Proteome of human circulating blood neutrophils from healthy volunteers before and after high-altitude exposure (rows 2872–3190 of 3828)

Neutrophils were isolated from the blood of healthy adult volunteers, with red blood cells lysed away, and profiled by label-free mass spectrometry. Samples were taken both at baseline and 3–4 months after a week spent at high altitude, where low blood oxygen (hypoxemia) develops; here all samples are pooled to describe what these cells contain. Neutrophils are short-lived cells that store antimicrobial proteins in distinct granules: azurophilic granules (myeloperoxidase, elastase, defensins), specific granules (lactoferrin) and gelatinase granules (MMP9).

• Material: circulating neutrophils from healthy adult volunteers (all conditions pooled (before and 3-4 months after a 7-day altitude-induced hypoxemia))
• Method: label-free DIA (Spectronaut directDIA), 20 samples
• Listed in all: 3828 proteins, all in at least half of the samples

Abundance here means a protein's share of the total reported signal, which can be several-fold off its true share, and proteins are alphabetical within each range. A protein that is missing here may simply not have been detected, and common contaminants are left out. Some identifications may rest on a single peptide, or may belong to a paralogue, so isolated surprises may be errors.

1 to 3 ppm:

| Gene | Accession |
| --- | --- |
| ABAT | P80404 |
| ABCD3 | P28288 |
| ACP2 | P11117 |
| ACYP2 | P14621 |
| AGO4 | Q9HCK5 |
| AGPAT1 | Q99943 |
| ALG1 | Q9BT22 |
| APOOL | Q6UXV4 |
| ARFGAP1 | Q8N6T3 |
| ARL2 | P36404 |
| ARMH3 | Q5T2E6 |
| ATL2 | Q8NHH9 |
| ATP5MJ | P56378 |
| ATP6AP2 | O75787 |
| B3GNT8 | Q7Z7M8 |
| BABAM1 | Q9NWV8 |
| BAG5 | Q9UL15 |
| BLOC1S3 | Q6QNY0 |
| BRAF | P15056 |
| C1GALT1C1 | Q96EU7 |
| CAMK1D | Q8IU85 |
| CAPN2 | P17655 |
| CAPN7 | Q9Y6W3 |
| CARD16 | Q5EG05 |
| CC2D1B | Q5T0F9 |
| CCM2 | Q9BSQ5 |
| CDKN1B | P46527 |
| CENPB | P07199 |
| CEP170 | Q5SW79 |
| CES1 | P23141 |
| CFAP20 | Q9Y6A4 |
| CHMP2B | Q9UQN3 |
| CLCN7 | P51798 |
| CLEC16A | Q2KHT3 |
| CLEC4A | Q9UMR7 |
| CLN6 | Q9NWW5 |
| CLPTM1L | Q96KA5 |
| CMTM7 | Q96FZ5 |
| COMMD5 | Q9GZQ3 |
| COMMD7 | Q86VX2 |
| COPS7A | Q9UBW8 |
| CPQ | Q9Y646 |
| CPSF1 | Q10570 |
| CRYL1 | Q9Y2S2 |
| CSF2RA | P15509 |
| CSNK1G2/CSNK1G3 | P78368 |
| CSTF1 | Q05048 |
| CSTF3 | Q12996 |
| CTDP1 | Q9Y5B0 |
| CTNNBL1 | Q8WYA6 |
| CUL1 | Q13616 |
| CUTA | O60888 |
| CXCL2/CXCL3 | P19875 |
| DBR1 | Q9UK59 |
| DCTN5 | Q9BTE1 |
| DERPC | P0CG12 |
| DHRS7B | Q6IAN0 |
| DNPEP | Q9ULA0 |
| DPF2 | Q92785 |
| DPP9 | Q86TI2 |
| DR1 | Q01658 |
| DTD1 | Q8TEA8 |
| DUT | P33316 |
| DYNLL2 | Q96FJ2 |
| EEPD1 | Q7L9B9 |
| EGLN1 | Q9GZT9 |
| EIF5B | O60841 |
| ELOVL1 | Q9BW60 |
| EMC1 | Q8N766 |
| EMC2 | Q15006 |
| FLAD1 | Q8NFF5 |
| FNTB | P49356 |
| FOLR3 | P41439 |
| FPGT | O14772 |
| G3BP2 | Q9UN86 |
| GABARAP | O95166 |
| GALE | Q14376 |
| GALNT2 | Q10471 |
| GAPT | Q8N292 |
| GATAD2A | Q86YP4 |
| GBP5 | Q96PP8 |
| GNG2 | P59768 |
| GNG5 | P63218 |
| GOLGA2 | Q08379 |
| GOLPH3 | Q9H4A6 |
| GOLT1B | Q9Y3E0 |
| GPATCH3 | Q96I76 |
| GRPEL1 | Q9HAV7 |
| GTF3C1 | Q12789 |
| HACD2 | Q6Y1H2 |
| HEATR5B | Q9P2D3 |
| HECTD3 | Q5T447 |
| HIBADH | P31937 |
| HMGN5 | P82970 |
| HSPH1 | Q92598 |
| IDI1 | Q13907 |
| IMPACT | Q9P2X3 |
| INPP4A | Q96PE3 |
| INPP5B | P32019 |
| INTS1 | Q8N201 |
| INTS3 | Q68E01 |
| IQSEC1 | Q6DN90 |
| ISOC2 | Q96AB3 |
| ITPK1 | Q13572 |
| IWS1 | Q96ST2 |
| KAT8 | Q9H7Z6 |
| KCNN1 | Q92952 |
| KIAA0040 | Q15053 |
| KIAA0930 | Q6ICG6 |
| KIAA2013 | Q8IYS2 |
| KRTCAP2 | Q8N6L1 |
| LAMTOR5 | O43504 |
| LANCL2 | Q9NS86 |
| LAPTM5 | Q13571 |
| LARP1 | Q6PKG0 |
| LEMD3 | Q9Y2U8 |
| LETM1 | O95202 |
| LGALS7 | P47929 |
| LHPP | Q9H008 |
| LILRB1 | Q8NHL6 |
| LIPE | Q05469 |
| LMTK2 | Q8IWU2 |
| LSM1 | O15116 |
| LSM14A | Q8ND56 |
| LSM5 | Q9Y4Y9 |
| LUC7L3 | O95232 |
| LY96 | Q9Y6Y9 |
| LYSMD2 | Q8IV50 |
| M6PR | P20645 |
| MALT1 | Q9UDY8 |
| MAP3K5 | Q99683 |
| MAP3K7 | O43318 |
| MAPK9/MAPK10 | P45984 |
| MAU2 | Q9Y6X3 |
| MAX | P61244 |
| MCCC1 | Q96RQ3 |
| MCMBP | Q9BTE3 |
| METAP1 | P53582 |
| METTL9 | Q9H1A3 |
| MFSD1 | Q9H3U5 |
| MGAT1 | P26572 |
| MIA2 | Q96PC5 |
| MPC2 | O95563 |
| MPEG1 | Q2M385 |
| MRE11 | P49959 |
| MSL1 | Q68DK7 |
| MT-CYB | P00156 |
| MT-ND5 | P03915 |
| MTARC1 | Q5VT66 |
| MTMR1 | Q13613 |
| MVK | Q03426 |
| MYG1 | Q9HB07 |
| NAA10 | P41227 |
| NAA15 | Q9BXJ9 |
| NAA50 | Q9GZZ1 |
| NADK2 | Q4G0N4 |
| NBAS | A2RRP1 |
| NDUFB4 | O95168 |
| NDUFB7 | P17568 |
| NDUFS4 | O43181 |
| NDUFV3 | P56181 |
| NELFB | Q8WX92 |
| NFKBIB | Q15653 |
| NFYB | P25208 |
| NME2P1 | O60361 |
| NR3C1 | P04150 |
| NUBP1 | P53384 |
| NUP188 | Q5SRE5 |
| OSBP2 | Q969R2 |
| OXER1 | Q8TDS5 |
| P2RX1 | P51575 |
| PARP16 | Q8N5Y8 |
| PBRM1 | Q86U86 |
| PCID2 | Q5JVF3 |
| PELO | Q9BRX2 |
| PEX19 | P40855 |
| PHC2/PHC3 | Q8IXK0 |
| PHF5A | Q7RTV0 |
| PIN1 | Q13526 |
| PLCD1 | P51178 |
| PLEKHF2 | Q9H8W4 |
| PLRG1 | O43660 |
| PNPO | Q9NVS9 |
| POFUT1 | Q9H488 |
| POLR2A | P24928 |
| POLR2H | P52434 |
| PPP1R11 | O60927 |
| PPP1R12B | O60237 |
| PPP1R12C | Q9BZL4 |
| PPP2R5C | Q13362 |
| PPP2R5D | Q14738 |
| PPP4R3A | Q6IN85 |
| PRAF2 | O60831 |
| PRPF38A | Q8NAV1 |
| PRRC2C | Q9Y520 |
| PRUNE1 | Q86TP1 |
| PSKH1 | P11801 |
| PSME3 | P61289 |
| PTGES2 | Q9H7Z7 |
| PTPN18 | Q99952 |
| PTPN22 | Q9Y2R2 |
| PUDP | Q08623 |
| PURB | Q96QR8 |
| RAB5IF | Q9BUV8 |
| RABGGTA | Q92696 |
| RASA1 | P20936 |
| RAVER1 | Q8IY67 |
| RBBP5 | Q15291 |
| RBCK1 | Q9BYM8 |
| RBM10 | P98175 |
| RBM22 | Q9NW64 |
| RBM47 | A0AV96 |
| RBMXL1 | Q96E39 |
| RGS3 | P49796 |
| RHOT1 | Q8IXI2 |
| RNF149 | Q8NC42 |
| RNF7 | Q9UBF6 |
| RSAD2 | Q8WXG1 |
| RTF2 | Q9BY42 |
| RUSF1 | Q96GQ5 |
| S1PR4 | O95977 |
| SAMD9L | Q8IVG5 |
| SAP18 | O00422 |
| SBDS | Q9Y3A5 |
| SCAF4 | O95104 |
| SCFD2 | Q8WU76 |
| SCLY | Q96I15 |
| SDHC | Q99643 |
| SEC24D | O94855 |
| SEC61G | P60059 |
| SEH1L | Q96EE3 |
| SEPHS2 | Q99611 |
| SERINC1 | Q9NRX5 |
| SERPINB9 | P50453 |
| SHC1 | P29353 |
| SHPK | Q9UHJ6 |
| SLAIN2 | Q9P270 |
| SLC11A1 | P49279 |
| SLC25A1 | P53007 |
| SLC35E1 | Q96K37 |
| SLC36A1 | Q7Z2H8 |
| SLC44A4 | Q53GD3 |
| SLC49A4 | Q96SL1 |
| SLC8B1 | Q6J4K2 |
| SLC9A1 | P19634 |
| SLMAP | Q14BN4 |
| SMAP1 | Q8IYB5 |
| SMIM24 | O75264 |
| SON | P18583 |
| SPAG1 | Q07617 |
| SPTLC1 | O15269 |
| SRM | P19623 |
| SSR3 | Q9UNL2 |
| STARD3 | Q14849 |
| STAT2 | P52630 |
| STK39 | Q9UEW8 |
| SUCNR1 | Q9BXA5 |
| SUPT4H1 | P63272 |
| SYTL3 | Q4VX76 |
| TANK | Q92844 |
| TAX1BP1 | Q86VP1 |
| TBC1D2 | Q9BYX2 |
| TCOF1 | Q13428 |
| TFEB | P19484 |
| THAP11 | Q96EK4 |
| THOC2 | Q8NI27 |
| TIGAR | Q9NQ88 |
| TLE1/TLE2/TLE3 | Q04724 |
| TMED1 | Q13445 |
| TMEM106B | Q9NUM4 |
| TMEM11 | P17152 |
| TMEM14C | Q9P0S9 |
| TMEM175 | Q9BSA9 |
| TMEM179B | Q7Z7N9 |
| TMEM192 | Q8IY95 |
| TMEM50B | P56557 |
| TMEM97 | Q5BJF2 |
| TMPPE | Q6ZT21 |
| TMSB10 | P63313 |
| TNFSF14 | O43557 |
| TNIP1 | Q15025 |
| TNIP2 | Q8NFZ5 |
| TNPO2 | O14787 |
| TP53RK | Q96S44 |
| TPRKB | Q9Y3C4 |
| TRAFD1 | O14545 |
| TRAPPC13 | A5PLN9 |
| TRAPPC2L | Q9UL33 |
| TRIM22 | Q8IYM9 |
| TRRAP | Q9Y4A5 |
| TTC38 | Q5R3I4 |
| U2SURP | O15042 |
| UBE2G1 | P62253 |
| UBE2J1 | Q9Y385 |
| UBE2L6 | O14933 |
| UBL5 | Q9BZL1 |
| UBXN2B | Q14CS0 |
| UBXN4 | Q92575 |
| UEVLD | Q8IX04 |
| UGCG | Q16739 |
| UROD | P06132 |
| VPS13A | Q96RL7 |
| VPS13C | Q709C8 |
| VPS8 | Q8N3P4 |
| WASHC3 | Q9Y3C0 |
| WDFY3 | Q8IZQ1 |
| WDR7 | Q9Y4E6 |
| WDR77 | Q9BQA1 |
| XPO4 | Q9C0E2 |
| YOD1 | Q5VVQ6 |
| ZBP1 | Q9H171 |
| ZBTB8OS | Q8IWT0 |
| ZC3H11A | O75152 |
| ZC3H15 | Q8WU90 |
| ZDHHC18 | Q9NUE0 |
| ZFAND1 | Q8TCF1 |
| ZFAND2B | Q8WV99 |
| ZNF185 | O15231 |
| ZNF787 | Q6DD87 |